Sars1 – Serine--tRNA ligase, cytoplasmic in Rattus norvegicus [Q6P799]

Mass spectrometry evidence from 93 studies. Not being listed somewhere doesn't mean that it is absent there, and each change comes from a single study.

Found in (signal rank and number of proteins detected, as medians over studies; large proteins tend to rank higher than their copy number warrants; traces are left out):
- cardiac fibroblasts [no. 160 of 2800 (1 study)]
- PC12 cells [no. 310 of 3600 (3 studies, 140 to 320)]
- INS-1 cells [no. 370 of 5000 (1 study)]
- heart primordium [no. 480 of 7200 (1 study)]
- cultured neuronal cells [no. 480 of 6300 (1 study)]
- INS-1E cells [no. 510 of 6300 (2 studies, 260 to 770)]
- primitive heart tube [no. 580 of 7100 (1 study)]
- NR8383 cells [no. 420 of 3700 (2 studies, 370 to 470)]
- RCS cells [no. 430 of 3400 (1 study)]
- lateral septum [no. 500 of 3800 (1 study)]
- submandibular gland [no. 560 of 4700 (1 study)]
- medial amygdala [no. 560 of 4500 (1 study)]
- INS-1 832/13 cells [no. 480 of 3200 (1 study)]
- oligodendrocyte precursor cells [no. 500 of 3400 (1 study)]
- frontal cortex [no. 650 of 5800 (2 studies, 650 to 660)]
- C6 cells [no. 320 of 1300 (1 study)]
- astrocytes [no. 420 of 2200 (2 studies, 290 to 540)]
- cardiomyocyte-neuron co-culture [no. 520 of 2500 (1 study)]
- cardiomyocytes [no. 620 of 3500 (4 studies, 220 to 990)]
- cerebellar white matter [no. 740 of 4900 (1 study)]
- spinal dorsal horn [no. 440 of 1700 (1 study)]
- cortical neurons [no. 750 of 4700 (1 study)]
- spleen [no. 560 of 2600 (1 study)]
- hippocampus [no. 740 of 4400 (9 studies, middle half 610 to 780)]
- trigeminal ganglion [no. 780 of 4800 (1 study)]
- medial prefrontal cortex [no. 750 of 4500 (1 study)]
- prostate [no. 700 of 3900 (1 study)]
- brain [no. 620 of 3000 (8 studies, middle half 550 to 740)]
- nucleus accumbens [no. 900 of 5900 (2 studies, 700 to 1100)]
- cerebellum molecular layer [no. 850 of 5100 (1 study)]
- spinal cord [no. 980 of 5500 (4 studies, 640 to 1800)]
- neocortex [no. 770 of 3300 (1 study)]
- NR8383 macrophages [no. 490 of 1300 (1 study)]
- testis [no. 760 of 3000 (4 studies, 690 to 890)]
- thymus [no. 860 of 3800 (1 study)]
- right atrium [no. 1100 of 5700 (1 study)]
- ovary [no. 730 of 2400 (1 study)]
- skeletal muscle [no. 770 of 2600 (2 studies, 650 to 890)]
- left atrium [no. 1100 of 5600 (1 study)]
- lung [no. 1100 of 5100 (3 studies, 730 to 1500)]
- kidney [no. 990 of 4000 (6 studies, 770 to 1300)]
- heart ventricle [no. 730 of 2100 (1 study)]
- bronchoalveolar lavage fluid [no. 550 of 1100 (1 study)]
- left ventricle [no. 1200 of 5400 (1 study)]
- R28 cells [no. 1100 of 4200 (1 study)]
- cochlea [no. 770 of 2000 (1 study)]
- right ventricle [no. 1300 of 5300 (1 study)]
- bone marrow mesenchymal stromal cells [no. 1500 of 7300 (1 study)]
- liver [no. 1000 of 3300 (11 studies, middle half 820 to 1100)]
- skin [no. 500 of 780 (1 study)]
- primary hepatocytes [no. 890 of 2200 (1 study)]
- cerebral cortex [no. 1200 of 3900 (1 study)]
- cerebrospinal fluid [no. 620 of 990 (1 study)]
- visual cortex [no. 910 of 1900 (1 study)]
- plantaris muscle [no. 730 of 1100 (1 study)]
- urine [no. 940 of 1900 (1 study)]
- heart [no. 1500 of 4500 (6 studies, 940 to 2400)]
- muscle [no. 900 of 1400 (1 study)]
- heart left ventricle [no. 1500 of 3400 (3 studies, 1100 to 1700)]
- kidney tubules [no. 2200 of 5900 (1 study)]
- glomerulus [no. 2400 of 6200 (1 study)]
- atrial cardiomyocytes [no. 2200 of 4400 (1 study)]

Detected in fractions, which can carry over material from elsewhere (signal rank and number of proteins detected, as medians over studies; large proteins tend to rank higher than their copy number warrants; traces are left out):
- INS-1E cells, cytoplasm [no. 78 of 6800 (1 study)]
- prefrontal cortex, cytosol [no. 180 of 1200 (2 studies)]
- PC12 cells, culture medium [no. 220 of 1600 (2 studies, 150 to 290)]
- cultured neuronal cells, culture medium [no. 440 of 2900 (1 study)]
- cultured neurons, membranes [no. 400 of 2300 (1 study)]
- frontal cortex, synaptosomes [no. 800 of 6700 (1 study)]
- hippocampus, synaptoneurosomes [no. 780 of 3800 (1 study)]

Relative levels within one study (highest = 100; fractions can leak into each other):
- brain 100, liver 84, spleen 62, testis 58, down to heart 30
- tumor cell spheroids 100, angiotumoroids 88, microvascular fragment spheroids 40
- fractions of INS-1E cells: cytoplasm 100, whole 24, membranes 1, nucleus 1

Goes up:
- angiotumoroid (tumor cells plus microvascular fragments) vs microvascular fragment spheroid, in angiotumoroids of primary rat breast tumor cells co-cultured with adipose-derived microvascular fragments in low-attachment culture vs spheroids of rat adipose-derived microvascular fragments grown in low-attachment culture: 2.2× (n=4)

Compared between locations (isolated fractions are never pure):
- defect callus with scaffold vs contralateral bone, diabetic rats, 21 days, in femoral bone tissue of rats: 1.4× lower (n=4)
- cytoplasm vs total lysate, in Rattus norvegicus INS-1E cells: 2.9× higher (n=3)
- membrane fraction vs total lysate, in Rattus norvegicus INS-1E cells: 25× lower (n=3)
- nucleus vs total lysate, in Rattus norvegicus INS-1E cells: 32× lower (n=3)
- skeletal muscle vs liver, both fresh frozen, in Rattus norvegicus: 1.5× lower (n=4)
- skeletal muscle vs heart, in Rattus norvegicus: 2× higher (n=8, technical repeats)